Title: Ixodes ricinus Putative macrophage migration inhibitory factor (A0A0K8RC31)

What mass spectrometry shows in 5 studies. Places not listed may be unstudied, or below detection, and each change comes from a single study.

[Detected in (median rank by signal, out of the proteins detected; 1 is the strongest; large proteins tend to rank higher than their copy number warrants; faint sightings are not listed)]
midgut	rank 72 of 810 (4 studies, 55 to 280)
hemocytes	rank 62 of 220 (1 study)

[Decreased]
two days of feeding vs unfed — midgut of Ixodes ricinus nymphs — 1.8x (n=3)
fully fed vs unfed — midgut of Ixodes ricinus nymphs — 3.5x (n=3)
3 days of feeding vs unfed — midgut of adult female Ixodes ricinus ticks — 2.5x (n=3)
5 days of feeding vs unfed — midgut of adult female Ixodes ricinus ticks — 7.1x (n=3)
4 days after detachment vs unfed — midgut of adult female Ixodes ricinus ticks — 2.2x (n=3)
6 days after detachment vs unfed — midgut of adult female Ixodes ricinus ticks — 2.9x (n=3)
11 days after detachment vs unfed — midgut of adult female Ixodes ricinus ticks — 2x (n=3)